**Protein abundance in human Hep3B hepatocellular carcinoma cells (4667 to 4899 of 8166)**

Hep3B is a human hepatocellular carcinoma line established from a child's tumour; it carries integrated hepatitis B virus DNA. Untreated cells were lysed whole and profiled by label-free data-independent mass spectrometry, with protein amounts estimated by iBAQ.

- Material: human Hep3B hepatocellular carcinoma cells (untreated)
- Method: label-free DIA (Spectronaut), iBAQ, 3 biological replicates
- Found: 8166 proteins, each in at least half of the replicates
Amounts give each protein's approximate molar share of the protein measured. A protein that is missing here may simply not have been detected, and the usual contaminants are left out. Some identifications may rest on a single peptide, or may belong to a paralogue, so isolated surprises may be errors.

UNC13B: 5.7 ppm; MECR: 5.7 ppm; PRKCA: 5.7 ppm; DDX55: 5.7 ppm; GTF2H4: 5.7 ppm; HNF1B: 5.7 ppm; WASHC2A: 5.7 ppm; RAB6C: 5.7 ppm; TSEN54: 5.7 ppm; C4A: 5.7 ppm; NFKBIE: 5.7 ppm; TAOK1: 5.6 ppm; PEX11B: 5.6 ppm; COG5: 5.6 ppm.
MND1: 5.6 ppm; SLC7A6: 5.6 ppm; ICMT: 5.6 ppm; UBE2F: 5.6 ppm; RRAGC: 5.6 ppm; RAI1: 5.6 ppm; PARS2: 5.6 ppm; MKLN1: 5.6 ppm; ATP6AP1: 5.6 ppm; MSMO1: 5.6 ppm; LGMN: 5.6 ppm; FAM177A1: 5.6 ppm; MED1: 5.6 ppm; CISD1: 5.6 ppm.
TMED8: 5.6 ppm; BCKDK: 5.6 ppm; RP9: 5.6 ppm; APLP2: 5.6 ppm; PCBP3: 5.6 ppm; QSOX2: 5.6 ppm; IQGAP3: 5.6 ppm; RAB17: 5.6 ppm; USF1: 5.6 ppm; CTNNAL1: 5.6 ppm; NAT1: 5.6 ppm; JAG1: 5.6 ppm; HSP90AB2P: 5.6 ppm; CNOT10: 5.5 ppm.
PRKD2: 5.5 ppm; PARP12: 5.5 ppm; MIS12: 5.5 ppm; SORBS1: 5.5 ppm; TAF6: 5.5 ppm; PDCD2: 5.5 ppm; ANKRD17: 5.5 ppm; CDK5RAP2: 5.5 ppm; ZWINT: 5.5 ppm; NEMF: 5.5 ppm; GLTP: 5.5 ppm; ANKZF1: 5.5 ppm; MLH1: 5.5 ppm; WASHC5: 5.5 ppm.
IGFBP2: 5.5 ppm; SP3: 5.5 ppm; MRPL52: 5.5 ppm; TBC1D23: 5.5 ppm; ABCB7: 5.5 ppm; ZC3H7A: 5.5 ppm; UCKL1: 5.5 ppm; MED24: 5.5 ppm; VCPIP1: 5.5 ppm; RFTN1: 5.5 ppm; MINDY3: 5.5 ppm; MED30: 5.5 ppm; PPP2R5B: 5.4 ppm; MAP3K7: 5.4 ppm.
BORCS7: 5.4 ppm; USP16: 5.4 ppm; HABP4: 5.4 ppm; AMDHD1: 5.4 ppm; CXorf38: 5.4 ppm; DPH5: 5.4 ppm; NFKBIA: 5.4 ppm; RPS6KA1: 5.4 ppm; CHD1: 5.4 ppm; NPC1: 5.4 ppm; LYSMD1: 5.4 ppm; GRB10: 5.4 ppm; INTS5: 5.4 ppm; STEAP3: 5.4 ppm.
HTATSF1: 5.4 ppm; METTL2A: 5.4 ppm; MALT1: 5.4 ppm; FIZ1: 5.4 ppm; CDK5RAP1: 5.4 ppm; INTS14: 5.4 ppm; HRAS: 5.4 ppm; MPRIP: 5.3 ppm; FNBP4: 5.3 ppm; AP4S1: 5.3 ppm; ARFGEF1: 5.3 ppm; BUD13: 5.3 ppm; MTMR12: 5.3 ppm; TTC4: 5.3 ppm.
YPEL5: 5.3 ppm; EPM2AIP1: 5.3 ppm; TMEM87A: 5.3 ppm; DNAJA4: 5.3 ppm; ATE1: 5.3 ppm; MT-ND3: 5.3 ppm; HAUS1: 5.3 ppm; DHX35: 5.3 ppm; IFI35: 5.3 ppm; CYTH3: 5.3 ppm; VPS36: 5.3 ppm; SCAF11: 5.3 ppm; PHYH: 5.3 ppm; FLRT2: 5.3 ppm.
CMTM6: 5.3 ppm; CHCHD4: 5.3 ppm; LYRM2: 5.3 ppm; DNAH8: 5.3 ppm; SNX24: 5.3 ppm; TAMM41: 5.3 ppm; B3GALT6: 5.3 ppm; GPD1: 5.3 ppm; GTF2H1: 5.3 ppm; FOXA2: 5.2 ppm; HSF1: 5.2 ppm; CBX4: 5.2 ppm; GIT2: 5.2 ppm; MTMR14: 5.2 ppm.
MCM3AP: 5.2 ppm; GEMIN4: 5.2 ppm; GNL3L: 5.2 ppm; RBCK1: 5.2 ppm; PTCD1: 5.2 ppm; STK39: 5.2 ppm; UBTD1: 5.2 ppm; CCDC117: 5.2 ppm; HLCS: 5.2 ppm; FKBP7: 5.2 ppm; MAZ: 5.2 ppm; TRAPPC8: 5.2 ppm; ECD: 5.2 ppm; TCF12: 5.2 ppm.
ABR: 5.2 ppm; TRIM41: 5.2 ppm; ADA: 5.2 ppm; CTU2: 5.2 ppm; NRP1: 5.2 ppm; MAPKAPK3: 5.2 ppm; CENATAC: 5.2 ppm; MED16: 5.2 ppm; IQSEC1: 5.2 ppm; MMACHC: 5.2 ppm; POLR3B: 5.2 ppm; DGUOK: 5.2 ppm; CALCOCO2: 5.1 ppm; CRLF3: 5.1 ppm.
NR2F6: 5.1 ppm; RAB3IP: 5.1 ppm; SHFL: 5.1 ppm; COPRS: 5.1 ppm; LZTFL1: 5.1 ppm; TRAPPC11: 5.1 ppm; MTMR1: 5.1 ppm; CCNT1: 5.1 ppm; BOD1L1: 5.1 ppm; EIF4ENIF1: 5.1 ppm; CTDSP1: 5.1 ppm; DNAJC16: 5.1 ppm; PPP1R12C: 5.1 ppm; COMMD6: 5.1 ppm.
SCAF1: 5.1 ppm; TRIM33: 5.1 ppm; SP100: 5.1 ppm; APH1A: 5.1 ppm; TIMM8A: 5.1 ppm; CLN3: 5.1 ppm; PPT2: 5.1 ppm; WDR73: 5.1 ppm; SRGAP2: 5.1 ppm; ZNF346: 5.1 ppm; SUDS3: 5.1 ppm; SBNO1: 5.1 ppm; ZMAT2: 5.1 ppm; KIF14: 5 ppm.
MTSS2: 5 ppm; CDYL: 5 ppm; PDPK1: 5 ppm; NKAP: 5 ppm; DKK1: 5 ppm; NAA16: 5 ppm; ORC6: 5 ppm; RNF31: 5 ppm; FGFR3: 5 ppm; TAF4: 5 ppm; ELMO2: 5 ppm; POLR2M: 5 ppm; SLC25A18: 5 ppm; LNPEP: 5 ppm.
PIP4P1: 5 ppm; RAB22A: 5 ppm; PTAR1: 5 ppm; MTERF3: 5 ppm; CGNL1: 5 ppm; FRRS1: 5 ppm; DAPK1: 5 ppm; CNOT4: 5 ppm; SYVN1: 5 ppm; ZNF24: 5 ppm; OSGIN1: 5 ppm; TMEM169: 5 ppm; POLR3A: 5 ppm; RTL8A: 5 ppm.
ZMIZ2: 5 ppm; SNX7: 4.9 ppm; TMEM254: 4.9 ppm; CHML: 4.9 ppm; ARHGAP4: 4.9 ppm; CASKIN2: 4.9 ppm; SLC25A33: 4.9 ppm; ALKBH7: 4.9 ppm; TMEM120A: 4.9 ppm; PIK3R2: 4.9 ppm; SYNJ1: 4.9 ppm; GLMP: 4.9 ppm; PLPP6: 4.9 ppm; PRKAB1: 4.9 ppm.
PLXNA1: 4.9 ppm; LIN28A: 4.9 ppm; ANKRD46: 4.9 ppm; CEACAM1: 4.9 ppm; KIF13A: 4.9 ppm; HSPG2: 4.9 ppm; RPUSD2: 4.9 ppm; NUB1: 4.9 ppm; COMTD1: 4.9 ppm.